RT1.Ag – Protein involved in peptide presentation, Rattus norvegicus

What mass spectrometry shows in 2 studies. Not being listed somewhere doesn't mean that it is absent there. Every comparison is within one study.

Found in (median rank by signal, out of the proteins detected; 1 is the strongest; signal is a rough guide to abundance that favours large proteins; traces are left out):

- cultured neuronal cells [no. 110 of 6300 (1 study)]
- INS-1E cells [no. 1700 of 2500 (1 study)]

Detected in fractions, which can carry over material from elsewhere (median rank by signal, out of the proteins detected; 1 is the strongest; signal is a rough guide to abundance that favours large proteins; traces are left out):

- cultured neuronal cells, culture medium [no. 31 of 2900 (1 study)]